Title: RANBP2-type and C3HC4-type zinc finger containing 1 (RBCK1) in Chlorocebus sabaeus

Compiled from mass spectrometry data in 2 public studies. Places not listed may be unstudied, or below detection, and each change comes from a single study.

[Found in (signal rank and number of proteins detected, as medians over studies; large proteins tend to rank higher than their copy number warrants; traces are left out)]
• Vero E6 cells (Chlorocebus sabaeus with Severe acute respiratory syndrome coronavirus 2) | no. 4200 of 6100 (1 study)
• Vero E6 cells | no. 4300 of 6100 (1 study)
• COS-7 cells | no. 5000 of 7900 (1 study)